== Felis catus Myosin light polypeptide 6 (MYL6B) ==

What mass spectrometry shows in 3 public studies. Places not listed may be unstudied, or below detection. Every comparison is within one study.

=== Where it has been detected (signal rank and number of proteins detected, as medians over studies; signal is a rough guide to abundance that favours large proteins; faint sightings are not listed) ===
- skeletal muscle | rank 80 of 2100 (1 study)
- renal medulla | rank 330 of 2400 (1 study)
- brain | rank 320 of 1300 (1 study)
- renal cortex | rank 460 of 2600 (1 study)